# Central carbon metabolites in human SGBS cells at day 6 versus day 0 of adipogenic differentiation

Human SGBS preadipocytes were induced to become adipocytes with a serum-free hormonal cocktail of insulin, cortisol, triiodothyronine, rosiglitazone, dexamethasone and IBMX. From day 4 the cells are kept in the maintenance medium without the last three compounds. Cells at day 6, early in differentiation, are compared with day-0 preadipocytes. Glycolytic and TCA cycle metabolites were quantified by targeted LC-MS/MS.

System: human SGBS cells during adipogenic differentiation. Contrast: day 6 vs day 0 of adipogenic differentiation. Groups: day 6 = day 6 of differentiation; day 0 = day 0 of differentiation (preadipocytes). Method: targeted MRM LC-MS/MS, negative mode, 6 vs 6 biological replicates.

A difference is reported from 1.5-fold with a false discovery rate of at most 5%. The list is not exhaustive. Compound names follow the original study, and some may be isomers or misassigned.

Of 14 compounds tested, 4 were higher and 9 lower in “day 6” than in “day 0”.

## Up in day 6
Acetyl-CoA: 3.2x, q=2e-05; Oxaloacetic acid: 3.1x, q=2e-11; 3-Phosphoglyceric acid: 1.7x, q=7e-06; Phosphoenolpyruvic acid: 1.6x, q=7e-07.

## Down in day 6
Fructose 1,6-bisphosphate: 16x, q=8e-12; Aconitic acid: 5.2x, q=2e-13; Citric acid: 4.7x, q=7e-10; Succinic acid: 4.3x, q=1e-08; Fumaric acid: 3.3x, q=8e-12; Malic acid: 2.9x, q=2e-11; Glucose 6-phosphate: 2.8x, q=2e-11; Fructose 6-phosphate: 2.6x, q=4e-07; 2-Oxoglutaric acid: 2.3x, q=1e-08.

Acetyl-CoA and oxaloacetate are each about threefold higher at day 6, and 3-phosphoglycerate and phosphoenolpyruvate are modestly raised. TCA intermediates such as aconitate, citrate and succinate are lower, and fructose 1,6-bisphosphate falls most strongly.